== Pseudomonas aeruginosa plsB – Glycerol-3-phosphate acyltransferase ==

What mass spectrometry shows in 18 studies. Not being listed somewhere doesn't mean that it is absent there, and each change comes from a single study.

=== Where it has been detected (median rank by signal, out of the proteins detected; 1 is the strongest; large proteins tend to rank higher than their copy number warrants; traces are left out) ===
cultured cells; rank 1300 of 2700 (16 studies, middle half 990 to 1600)
cultured cells (Pseudomonas aeruginosa with Pseudomonas phage phiKZ); rank 1400 of 3000 (2 studies, 1000 to 1800)
cultured cells (Pseudomonas aeruginosa with Pseudomonas phage WCHPA-P1); rank 1800 of 3400 (1 study)

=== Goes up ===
carbenicillin (4 h) vs untreated 4 h control, in Pseudomonas aeruginosa clinical isolate LESB58 grown in cation-adjusted Mueller-Hinton broth: 2.7× (n=4)

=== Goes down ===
hydrogen peroxide (2 h) vs untreated 2 h control, in Pseudomonas aeruginosa clinical isolate LESB58 grown in cation-adjusted Mueller-Hinton broth: 2.2× (n=4)